# Streptolysin O-released proteins from Plasmodium chabaudi-infected mouse red blood cells, acute phase (1 to 283 of 2837)

Blood from mice in the acute phase of a Plasmodium chabaudi chabaudi AS infection was fractionated step by step to separate host and parasite compartments. Streptolysin O punches pores in the red cell membrane but leaves the parasitophorous vacuole intact, so this first fraction mainly holds the host red cell cytoplasm and any parasite proteins exported into it. Gel bands below 17 kDa were discarded before digestion to reduce haemoglobin.

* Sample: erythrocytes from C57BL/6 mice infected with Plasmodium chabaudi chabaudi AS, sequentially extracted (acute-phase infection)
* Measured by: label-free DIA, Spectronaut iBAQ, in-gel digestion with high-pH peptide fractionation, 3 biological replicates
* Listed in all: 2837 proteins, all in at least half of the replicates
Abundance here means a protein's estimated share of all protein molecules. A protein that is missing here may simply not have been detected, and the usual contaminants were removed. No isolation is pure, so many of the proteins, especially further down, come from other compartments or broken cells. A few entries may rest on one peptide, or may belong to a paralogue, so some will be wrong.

1. Hba Hemoglobin subunit alpha from Mus musculus; 220000 ppm
2. Hbb-b1 Hemoglobin subunit beta-1 from Mus musculus; 100000 ppm
3. Ca2 Carbonic anhydrase 2 from Mus musculus; 64000 ppm
4. Prdx2 Peroxiredoxin-2 from Mus musculus; 43000 ppm
5. Blvrb Flavin reductase (NADPH) from Mus musculus; 23000 ppm
6. Bpgm Bisphosphoglycerate mutase from Mus musculus; 21000 ppm
7. Hbb-b2 Hemoglobin subunit beta-2 from Mus musculus; 21000 ppm
8. Ca1 Carbonic anhydrase 1 from Mus musculus; 20000 ppm
9. Actb Actin, cytoplasmic 1 from Mus musculus; 11000 ppm
10. PCHAS_0626100 fam-a protein from Plasmodium chabaudi; 11000 ppm
11. Pnp Purine nucleoside phosphorylase from Mus musculus; 10000 ppm
12. Eef1a1 Elongation factor 1-alpha 1 from Mus musculus; 10000 ppm
13. Rps27a Ubiquitin-ribosomal protein eS31 fusion protein from Mus musculus; 10000 ppm
14. Gapdh Glyceraldehyde-3-phosphate dehydrogenase from Mus musculus; 8400 ppm
15. Isg15 Ubiquitin-like protein ISG15 from Mus musculus; 8000 ppm
16. Gpx1 Glutathione peroxidase 1 from Mus musculus; 7200 ppm
17. Cat Catalase from Mus musculus; 6300 ppm
18. Ran GTP-binding nuclear protein Ran from Mus musculus; 6000 ppm
19. PCHAS_0827000 parasitophorous vacuolar protein 5, putative from Plasmodium chabaudi; 5400 ppm
20. PCHAS_0513700 adenosine deaminase, putative from Plasmodium chabaudi; 5400 ppm
21. Hspa8 Heat shock cognate 71 kDa protein from Mus musculus; 5300 ppm
22. PCHAS_1344700 L-lactate dehydrogenase, putative from Plasmodium chabaudi; 5100 ppm
23. Gda Guanine deaminase from Mus musculus; 4900 ppm
24. PCHAS_1217200 peptidyl-prolyl cis-trans isomerase, putative from Plasmodium chabaudi; 4500 ppm
25. PCHAS_0937500 fam-a protein from Plasmodium chabaudi; 4200 ppm
26. Ppia Peptidyl-prolyl cis-trans isomerase A from Mus musculus; 3900 ppm
27. Vcp Transitional endoplasmic reticulum ATPase from Mus musculus; 3600 ppm
28. Prdx1 Peroxiredoxin-1 from Mus musculus; 3600 ppm
29. Prdx6 Peroxiredoxin-6 from Mus musculus; 3500 ppm
30. Ldha L-lactate dehydrogenase A chain from Mus musculus; 3400 ppm
31. Acp1 Low molecular weight phosphotyrosine protein phosphatase from Mus musculus; 3400 ppm
32. Sptan1 Spectrin alpha chain, non-erythrocytic 1 from Mus musculus; 3300 ppm
33. Glo1 Lactoylglutathione lyase from Mus musculus; 3200 ppm
34. OAT Ornithine aminotransferase from Plasmodium chabaudi; 2800 ppm
35. Eno1 Alpha-enolase from Mus musculus; 2800 ppm
36. Arhgdia Rho GDP-dissociation inhibitor 1 from Mus musculus; 2800 ppm
37. Esd S-formylglutathione hydrolase from Mus musculus; 2800 ppm
38. Park7 Parkinson disease protein 7 homolog from Mus musculus; 2600 ppm
39. Dhrs11 Dehydrogenase/reductase SDR family member 11 from Mus musculus; 2500 ppm
40. Sod1 Superoxide dismutase [Cu-Zn] from Mus musculus; 2500 ppm
41. PCHAS_1307000 triosephosphate isomerase, putative from Plasmodium chabaudi; 2400 ppm
42. Nme2 Nucleoside diphosphate kinase B from Mus musculus; 2200 ppm
43. Apeh Acylamino-acid-releasing enzyme from Mus musculus; 2100 ppm
44. Rps18 Small ribosomal subunit protein uS13 from Mus musculus; 2000 ppm
45. PCHAS_1306000 thioredoxin peroxidase 1, putative from Plasmodium chabaudi; 2000 ppm
46. PCHAS_1356600 elongation factor 1-gamma, putative from Plasmodium chabaudi; 1900 ppm
47. Tubb4b Tubulin beta-4B chain from Mus musculus; 1900 ppm
48. PCHAS_1020200 60S ribosomal protein L7-3, putative from Plasmodium chabaudi; 1900 ppm
49. Pebp1 Phosphatidylethanolamine-binding protein 1 from Mus musculus; 1900 ppm
50. PCHAS_0814500 elongation factor 1-beta, putative from Plasmodium chabaudi; 1800 ppm
51. Eif5a Eukaryotic translation initiation factor 5A-1 from Mus musculus; 1800 ppm
52. PC000295.02.0 Adenosylhomocysteinase from Plasmodium chabaudi; 1800 ppm
53. Tuba1a Tubulin alpha-1A chain from Mus musculus; 1700 ppm
54. PCHAS_0730700 ran-specific GTPase-activating protein 1, putative from Plasmodium chabaudi; 1600 ppm
55. Gdi2 Rab GDP dissociation inhibitor beta from Mus musculus; 1600 ppm
56. Mpp1 55 kDa erythrocyte membrane protein from Mus musculus; 1500 ppm
57. Pnpo Pyridoxine-5'-phosphate oxidase from Mus musculus; 1400 ppm
58. Ranbp1 Ran-specific GTPase-activating protein from Mus musculus; 1400 ppm
59. Atic Bifunctional purine biosynthesis protein ATIC from Mus musculus; 1400 ppm
60. PCHAS_1034700 40S ribosomal protein S8e, putative from Plasmodium chabaudi; 1400 ppm
61. PCHAS_1013900 60S ribosomal protein L14, putative from Plasmodium chabaudi; 1400 ppm
62. Aldoa Fructose-bisphosphate aldolase A from Mus musculus; 1300 ppm
63. Arpc5 Actin-related protein 2/3 complex subunit 5 from Mus musculus; 1300 ppm
64. Rps9 Small ribosomal subunit protein uS4 from Mus musculus; 1300 ppm
65. Cfl1 Cofilin-1 from Mus musculus; 1300 ppm
66. PCHAS_0624800 tryptophan-rich protein from Plasmodium chabaudi; 1300 ppm
67. Ywhab 14-3-3 protein beta/alpha from Mus musculus; 1300 ppm
68. PCHAS_1452500 serine hydroxymethyltransferase, putative from Plasmodium chabaudi; 1300 ppm
69. PCHAS_1412200 M1-family alanyl aminopeptidase, putative from Plasmodium chabaudi; 1200 ppm
70. Alad Delta-aminolevulinic acid dehydratase from Mus musculus; 1200 ppm
71. Urod Uroporphyrinogen decarboxylase from Mus musculus; 1200 ppm
72. Adh5 Alcohol dehydrogenase class-3 from Mus musculus; 1200 ppm
73. PCHAS_1356500 60S ribosomal protein L6, putative from Plasmodium chabaudi; 1200 ppm
74. Ahcy Adenosylhomocysteinase from Mus musculus; 1200 ppm
75. Hsp90ab1 Heat shock protein HSP 90-beta from Mus musculus; 1100 ppm
76. PCHAS_1111000 inositol-3-phosphate synthase, putative from Plasmodium chabaudi; 1100 ppm
77. Psma1 Proteasome subunit alpha type-1 from Mus musculus; 1100 ppm
78. PC000391.02.0 Small ribosomal subunit protein uS2 from Plasmodium chabaudi; 1100 ppm
79. Tpi1 Triosephosphate isomerase from Mus musculus; 1100 ppm
80. PCHAS_1445500 merozoite surface protein 9, putative from Plasmodium chabaudi; 1100 ppm
81. TCTP Translationally-controlled tumor protein homolog from Plasmodium chabaudi; 1100 ppm
82. Mdh1 Malate dehydrogenase, cytoplasmic from Mus musculus; 1100 ppm
83. Pgk1 Phosphoglycerate kinase 1 from Mus musculus; 1100 ppm
84. Ube2l6 Ubiquitin/ISG15-conjugating enzyme E2 L6 from Mus musculus; 1100 ppm
85. PCHAS_1313100 M17 leucyl aminopeptidase, putative from Plasmodium chabaudi; 1100 ppm
86. Rps3 Small ribosomal subunit protein uS3 from Mus musculus; 1100 ppm
87. Psma7 Proteasome subunit alpha type-7 from Mus musculus; 1100 ppm
88. Aldh1a7 Aldehyde dehydrogenase, cytosolic 1 from Mus musculus; 1100 ppm
89. Epb41 Protein 4.1 from Mus musculus; 1100 ppm
90. Pgls 6-phosphogluconolactonase from Mus musculus; 1000 ppm
91. Eef2 Elongation factor 2 from Mus musculus; 1000 ppm
92. Uros Uroporphyrinogen-III synthase from Mus musculus; 1000 ppm
93. PCHAS_1220000 heat shock protein 110, putative from Plasmodium chabaudi; 990 ppm
94. Ywhaz 14-3-3 protein zeta/delta from Mus musculus; 980 ppm
95. Selenbp1 Methanethiol oxidase from Mus musculus; 970 ppm
96. Hspa5 Endoplasmic reticulum chaperone BiP from Mus musculus; 950 ppm
97. Psma5 Proteasome subunit alpha type-5 from Mus musculus; 950 ppm
98. Hsp90aa1 Heat shock protein HSP 90-alpha from Mus musculus; 930 ppm
99. PCHAS_0625900 fam-a protein from Plasmodium chabaudi; 930 ppm
100. Phb1 Prohibitin 1 from Mus musculus; 920 ppm
101. Epb42 Protein 4.2 from Mus musculus; 900 ppm
102. Rack1 Small ribosomal subunit protein RACK1 from Mus musculus; 890 ppm
103. Hmbs Porphobilinogen deaminase from Mus musculus; 890 ppm
104. PCHAS_1117000 ribosomal protein L27a, putative from Plasmodium chabaudi; 890 ppm
105. PCHAS_0320500 fam-a protein from Plasmodium chabaudi; 890 ppm
106. PCHAS_1118100 cell division cycle protein 48 homologue, putative from Plasmodium chabaudi; 880 ppm
107. Rpl14 Large ribosomal subunit protein eL14 from Mus musculus; 870 ppm
108. Nt5c3a Cytosolic 5'-nucleotidase 3A from Mus musculus; 870 ppm
109. Rpsa Small ribosomal subunit protein uS2 from Mus musculus; 850 ppm
110. Pgp Glycerol-3-phosphate phosphatase from Mus musculus; 850 ppm
111. Uba1 Ubiquitin-like modifier-activating enzyme 1 from Mus musculus; 850 ppm
112. Hspa9 Stress-70 protein, mitochondrial from Mus musculus; 850 ppm
113. G6pdx Glucose-6-phosphate 1-dehydrogenase X from Mus musculus; 840 ppm
114. Tkt Transketolase from Mus musculus; 830 ppm
115. Aldh1a1 Aldehyde dehydrogenase 1A1 from Mus musculus; 820 ppm
116. Psmb5 Proteasome subunit beta type-5 from Mus musculus; 820 ppm
117. Rps4x Small ribosomal subunit protein eS4 from Mus musculus; 810 ppm
118. Psmb4 Proteasome subunit beta type-4 from Mus musculus; 810 ppm
119. Hagh Hydroxyacylglutathione hydrolase, mitochondrial from Mus musculus; 810 ppm
120. Tpt1 Translationally-controlled tumor protein from Mus musculus; 810 ppm
121. Ywhae 14-3-3 protein epsilon from Mus musculus; 780 ppm
122. Eif4a1 Eukaryotic initiation factor 4A-I from Mus musculus; 770 ppm
123. PCHAS_1145300 membrane associated histidine-rich protein 1a, putative from Plasmodium chabaudi; 770 ppm
124. Psma2 Proteasome subunit alpha type-2 from Mus musculus; 770 ppm
125. PCHAS_1210900 PRE-binding protein, putative from Plasmodium chabaudi; 770 ppm
126. Pklr Pyruvate kinase PKLR from Mus musculus; 770 ppm
127. Tgm2 Protein-glutamine gamma-glutamyltransferase 2 from Mus musculus; 760 ppm
128. Ppp1r7 Protein phosphatase 1 regulatory subunit 7 from Mus musculus; 750 ppm
129. Psme1 Proteasome activator complex subunit 1 from Mus musculus; 750 ppm
130. Gclc Glutamate--cysteine ligase catalytic subunit from Mus musculus; 740 ppm
131. Psmb2 Proteasome subunit beta type-2 from Mus musculus; 740 ppm
132. Rpl3 Large ribosomal subunit protein uL3 from Mus musculus; 730 ppm
133. PCHAS_1144900 Plasmodium exported protein (PHIST), unknown function from Plasmodium chabaudi; 730 ppm
134. Rpl6 Large ribosomal subunit protein eL6 from Mus musculus; 730 ppm
135. Gclm Glutamate--cysteine ligase regulatory subunit from Mus musculus; 730 ppm
136. Rpl26 Large ribosomal subunit protein uL24 from Mus musculus; 730 ppm
137. Psmb1 Proteasome subunit beta type-1 from Mus musculus; 730 ppm
138. Capn1 Calpain-1 catalytic subunit from Mus musculus; 720 ppm
139. Rpl22 Large ribosomal subunit protein eL22 from Mus musculus; 720 ppm
140. Mthfd1 C-1-tetrahydrofolate synthase, cytoplasmic from Mus musculus; 710 ppm
141. Rpl13 Large ribosomal subunit protein eL13 from Mus musculus; 710 ppm
142. Dlst Dihydrolipoyllysine-residue succinyltransferase component of 2-oxoglutarate dehydrogenase complex, mitochondrial from Mus musculus; 710 ppm
143. Dars1 Aspartate--tRNA ligase, cytoplasmic from Mus musculus; 710 ppm
144. Pa2g4 Proliferation-associated protein 2G4 from Mus musculus; 710 ppm
145. Rpl27 Large ribosomal subunit protein eL27 from Mus musculus; 710 ppm
146. Blvra Biliverdin reductase A from Mus musculus; 700 ppm
147. Fn3krp Ketosamine-3-kinase from Mus musculus; 700 ppm
148. PCHAS_1229700 Plasmodium exported protein (PHIST), unknown function from Plasmodium chabaudi; 690 ppm
149. PCHAS_1367500 lysine--tRNA ligase, putative from Plasmodium chabaudi; 690 ppm
150. PCHAS_0203400 EELM2 domain-containing protein, putative from Plasmodium chabaudi; 690 ppm
151. PCHAS_1321700 6-phosphogluconate dehydrogenase, decarboxylating, putative from Plasmodium chabaudi; 680 ppm
152. Rps8 Small ribosomal subunit protein eS8 from Mus musculus; 680 ppm
153. Ptges3 Prostaglandin E synthase 3 from Mus musculus; 680 ppm
154. Actbl2 Beta-actin-like protein 2 from Mus musculus; 670 ppm
155. PCHAS_1440000 cAMP-dependent protein kinase regulatory subunit, putative from Plasmodium chabaudi; 670 ppm
156. Stip1 Stress-induced-phosphoprotein 1 from Mus musculus; 670 ppm
157. Usp14 Ubiquitin carboxyl-terminal hydrolase 14 from Mus musculus; 660 ppm
158. Psma4 Proteasome subunit alpha type-4 from Mus musculus; 660 ppm
159. Rpl18 Large ribosomal subunit protein eL18 from Mus musculus; 650 ppm
160. Atp5f1a ATP synthase F(1) complex subunit alpha, mitochondrial from Mus musculus; 650 ppm
161. Rps14 Small ribosomal subunit protein uS11 from Mus musculus; 650 ppm
162. Rpl4 Large ribosomal subunit protein uL4 from Mus musculus; 650 ppm
163. Carhsp1 Calcium-regulated heat stable protein 1 from Mus musculus; 650 ppm
164. Hspa4 Heat shock 70 kDa protein 4 from Mus musculus; 620 ppm
165. Rps20 Small ribosomal subunit protein uS10 from Mus musculus; 620 ppm
166. Psma3 Proteasome subunit alpha type-3 from Mus musculus; 620 ppm
167. Rps25 Small ribosomal subunit protein eS25 from Mus musculus; 610 ppm
168. Psmb3 Proteasome subunit beta type-3 from Mus musculus; 610 ppm
169. PCHAS_0822000 inosine-5'-monophosphate dehydrogenase, putative from Plasmodium chabaudi; 610 ppm
170. Tuba1c Tubulin alpha-1C chain from Mus musculus; 600 ppm
171. Nme1 Nucleoside diphosphate kinase A from Mus musculus; 600 ppm
172. Rplp0 Large ribosomal subunit protein uL10 from Mus musculus; 590 ppm
173. Psmd5 26S proteasome non-ATPase regulatory subunit 5 from Mus musculus; 590 ppm
174. PCHAS_0416900 high molecular weight rhoptry protein 3, putative from Plasmodium chabaudi; 590 ppm
175. Ube2o (E3-independent) E2 ubiquitin-conjugating enzyme UBE2O from Mus musculus; 580 ppm
176. Mdh2 Malate dehydrogenase, mitochondrial from Mus musculus; 580 ppm
177. PCHAS_0816700 ATP-dependent 6-phosphofructokinase, putative from Plasmodium chabaudi; 580 ppm
178. Yars1 Tyrosine--tRNA ligase, cytoplasmic from Mus musculus; 580 ppm
179. Sec14l2 SEC14-like protein 2 from Mus musculus; 570 ppm
180. PCHAS_1141900 nucleoside diphosphate kinase b, putative from Plasmodium chabaudi; 570 ppm
181. Rpl35 Large ribosomal subunit protein uL29 from Mus musculus; 560 ppm
182. Ppp2r1a Serine/threonine-protein phosphatase 2A 65 kDa regulatory subunit A alpha isoform from Mus musculus; 560 ppm
183. Pgd 6-phosphogluconate dehydrogenase, decarboxylating from Mus musculus; 560 ppm
184. Cbr1 Carbonyl reductase [NADPH] 1 from Mus musculus; 560 ppm
185. Phgdh D-3-phosphoglycerate dehydrogenase from Mus musculus; 560 ppm
186. Usp5 Ubiquitin carboxyl-terminal hydrolase 5 from Mus musculus; 560 ppm
187. Stxbp3 Syntaxin-binding protein 3 from Mus musculus; 560 ppm
188. Prps1 Ribose-phosphate pyrophosphokinase 1 from Mus musculus; 550 ppm
189. Cpox Oxygen-dependent coproporphyrinogen-III oxidase, mitochondrial from Mus musculus; 550 ppm
190. Rpl5 Large ribosomal subunit protein uL18 from Mus musculus; 550 ppm
191. Ube2n Ubiquitin-conjugating enzyme E2 N from Mus musculus; 550 ppm
192. Cmpk2 UMP-CMP kinase 2, mitochondrial from Mus musculus; 540 ppm
193. Rad23a UV excision repair protein RAD23 homolog A from Mus musculus; 540 ppm
194. Capns1 Calpain small subunit 1 from Mus musculus; 540 ppm
195. Rps6 Small ribosomal subunit protein eS6 from Mus musculus; 540 ppm
196. Cct8 T-complex protein 1 subunit theta from Mus musculus; 520 ppm
197. Rhoa Transforming protein RhoA from Mus musculus; 520 ppm
198. Prdx3 Thioredoxin-dependent peroxide reductase, mitochondrial from Mus musculus; 520 ppm
199. PCHAS_1331900 fam-a protein from Plasmodium chabaudi; 510 ppm
200. Cltc Clathrin heavy chain 1 from Mus musculus; 510 ppm
201. Psmf1 Proteasome inhibitor PI31 subunit from Mus musculus; 510 ppm
202. Sri Sorcin from Mus musculus; 510 ppm
203. Eif5 Eukaryotic translation initiation factor 5 from Mus musculus; 510 ppm
204. Rps3a Small ribosomal subunit protein eS1 from Mus musculus; 510 ppm
205. PCHAS_0406400 60S ribosomal protein L7, putative from Plasmodium chabaudi; 500 ppm
206. Ywhag 14-3-3 protein gamma from Mus musculus; 500 ppm
207. Etfa Electron transfer flavoprotein subunit alpha, mitochondrial from Mus musculus; 500 ppm
208. Adsl Adenylosuccinate lyase from Mus musculus; 490 ppm
209. Ftl1 Ferritin light chain 1 from Mus musculus; 490 ppm
210. Cyb5r3 NADH-cytochrome b5 reductase 3 from Mus musculus; 490 ppm
211. Itpa Inosine triphosphate pyrophosphatase from Mus musculus; 480 ppm
212. Arf1 ADP-ribosylation factor 1 from Mus musculus; 480 ppm
213. PCHAS_1426100 conserved protein, unknown function from Plasmodium chabaudi; 480 ppm
214. PCHAS_0621600 Obg-like ATPase 1, putative from Plasmodium chabaudi; 480 ppm
215. PCHAS_0415500 40S ribosomal protein S15A, putative from Plasmodium chabaudi; 480 ppm
216. Lta4h Leukotriene A-4 hydrolase from Mus musculus; 480 ppm
217. Psmd13 26S proteasome non-ATPase regulatory subunit 13 from Mus musculus; 480 ppm
218. Psmc6 26S proteasome regulatory subunit 10B from Mus musculus; 480 ppm
219. Tcp1 T-complex protein 1 subunit alpha from Mus musculus; 480 ppm
220. Pcmt1 Protein-L-isoaspartate(D-aspartate) O-methyltransferase from Mus musculus; 470 ppm
221. Tpp2 Tripeptidyl-peptidase 2 from Mus musculus; 470 ppm
222. Gstp1 Glutathione S-transferase P 1 from Mus musculus; 470 ppm
223. Tubb1 Tubulin beta-1 chain from Mus musculus; 470 ppm
224. Pmm2 Phosphomannomutase 2 from Mus musculus; 470 ppm
225. Cct2 T-complex protein 1 subunit beta from Mus musculus; 470 ppm
226. Psma6 Proteasome subunit alpha type-6 from Mus musculus; 460 ppm
227. Rpia Ribose-5-phosphate isomerase from Mus musculus; 460 ppm
228. Rpl10a Large ribosomal subunit protein uL1 from Mus musculus; 460 ppm
229. Gpi Glucose-6-phosphate isomerase from Mus musculus; 460 ppm
230. PCHAS_1370100 exported protein IBIS1, putative from Plasmodium chabaudi; 460 ppm
231. PCHAS_1209700 eukaryotic translation initiation factor 2 subunit beta, putative from Plasmodium chabaudi; 450 ppm
232. Mpp7 MAGUK p55 subfamily member 7 from Mus musculus; 450 ppm
233. Psmb6 Proteasome subunit beta type-6 from Mus musculus; 450 ppm
234. PCHAS_1446300 T-complex protein 1 subunit gamma, putative from Plasmodium chabaudi; 450 ppm
235. Clpp ATP-dependent Clp protease proteolytic subunit, mitochondrial from Mus musculus; 450 ppm
236. Nap1l4 Nucleosome assembly protein 1-like 4 from Mus musculus; 440 ppm
237. Eif2s1 Eukaryotic translation initiation factor 2 subunit 1 from Mus musculus; 430 ppm
238. Tf Serotransferrin from Mus musculus; 430 ppm
239. PCHAS_0625100 tryptophan-rich protein from Plasmodium chabaudi; 430 ppm
240. PCHAS_0109700 transketolase, putative from Plasmodium chabaudi; 420 ppm
241. Eef1g Elongation factor 1-gamma from Mus musculus; 420 ppm
242. Cct6a T-complex protein 1 subunit zeta from Mus musculus; 420 ppm
243. Rdx Radixin from Mus musculus; 420 ppm
244. Ptpa Serine/threonine-protein phosphatase 2A activator from Mus musculus; 420 ppm
245. Eef1d Elongation factor 1-delta from Mus musculus; 410 ppm
246. Thbs1 Thrombospondin-1 from Mus musculus; 410 ppm
247. Cct3 T-complex protein 1 subunit gamma from Mus musculus; 410 ppm
248. Acta1 Actin, alpha skeletal muscle from Mus musculus; 410 ppm
249. PCHAS_0313000 T-complex protein 1 subunit theta, putative from Plasmodium chabaudi; 410 ppm
250. Rpl10 Large ribosomal subunit protein uL16 from Mus musculus; 400 ppm
251. PCHAS_0310800 asparagine--tRNA ligase, putative from Plasmodium chabaudi; 400 ppm
252. Psmd6 26S proteasome non-ATPase regulatory subunit 6 from Mus musculus; 400 ppm
253. Fermt3 Fermitin family homolog 3 from Mus musculus; 390 ppm
254. Anxa7 Annexin A7 from Mus musculus; 390 ppm
255. Rpl7a Large ribosomal subunit protein eL8 from Mus musculus; 390 ppm
256. Sord Sorbitol dehydrogenase from Mus musculus; 390 ppm
257. Rpl7 Large ribosomal subunit protein uL30 from Mus musculus; 380 ppm
258. Ppp2cb Serine/threonine-protein phosphatase 2A catalytic subunit beta isoform from Mus musculus; 380 ppm
259. Rpl21 Large ribosomal subunit protein eL21 from Mus musculus; 380 ppm
260. Kpnb1 Importin subunit beta-1 from Mus musculus; 380 ppm
261. Dnpep Aspartyl aminopeptidase from Mus musculus; 380 ppm
262. Cand1 Cullin-associated NEDD8-dissociated protein 1 from Mus musculus; 380 ppm
263. PCHAS_0831300 merozoite surface protein 1 from Plasmodium chabaudi; 380 ppm
264. PCHAS_0107900 T-complex protein 1 subunit zeta, putative from Plasmodium chabaudi; 380 ppm
265. Glod4 Glyoxalase domain-containing protein 4 from Mus musculus; 370 ppm
266. Vcl Vinculin from Mus musculus; 370 ppm
267. Tln1 Talin-1 from Mus musculus; 370 ppm
268. Psmb7 Proteasome subunit beta type-7 from Mus musculus; 370 ppm
269. PCHAS_1033300 ER membrane protein complex subunit 2, putative from Plasmodium chabaudi; 360 ppm
270. PCHAS_0922100 threonine--tRNA ligase, putative from Plasmodium chabaudi; 360 ppm
271. Impa1 Inositol monophosphatase 1 from Mus musculus; 360 ppm
272. PCHAS_0408500 asparagine synthetase [glutamine-hydrolyzing], putative from Plasmodium chabaudi; 360 ppm
273. Cmpk1 UMP-CMP kinase from Mus musculus; 360 ppm
274. Psmd9 26S proteasome non-ATPase regulatory subunit 9 from Mus musculus; 360 ppm
275. Rps10 Small ribosomal subunit protein eS10 from Mus musculus; 360 ppm
276. Psmd12 26S proteasome non-ATPase regulatory subunit 12 from Mus musculus; 360 ppm
277. Psme2 Proteasome activator complex subunit 2 from Mus musculus; 360 ppm
278. PCHAS_0818000 RNA-binding protein musashi, putative from Plasmodium chabaudi; 360 ppm
279. PCHAS_1321400 aminopeptidase P, putative from Plasmodium chabaudi; 350 ppm
280. Rps7 Small ribosomal subunit protein eS7 from Mus musculus; 350 ppm
281. Cct7 T-complex protein 1 subunit eta from Mus musculus; 350 ppm
282. PCHAS_0921900 kelch domain-containing protein, putative from Plasmodium chabaudi; 350 ppm
283. Akr1b1 Aldo-keto reductase family 1 member B1 from Mus musculus; 350 ppm

The most abundant proteins are classic red cell cytosolic components: haemoglobin chains, carbonic anhydrases 1 and 2, peroxiredoxin-2, bisphosphoglycerate mutase and flavin reductase. Parasite proteins also rank high, including a fam-a protein, parasitophorous vacuolar protein 5 and adenosine deaminase. Haemoglobin still ranks high despite the gel-based depletion step.